## tutl – Protein turtle in Drosophila melanogaster

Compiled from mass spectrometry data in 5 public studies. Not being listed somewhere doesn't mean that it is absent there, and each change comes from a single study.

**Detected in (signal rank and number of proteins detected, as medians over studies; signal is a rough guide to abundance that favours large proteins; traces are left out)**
  head: #1900 of 5300 (3 studies, 1400 to 2500)

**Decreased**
  wing imaginal discs of third-instar larvae of Drosophila melanogaster; RpS3 heterozygous mutant vs wild type: 1.8x (n=3)

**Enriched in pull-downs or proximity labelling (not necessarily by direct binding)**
  immunoprecipitates from synaptosome preparations of adult Drosophila melanogaster heads; anti-BRP immunoprecipitation vs IgG control: 30x (n=4)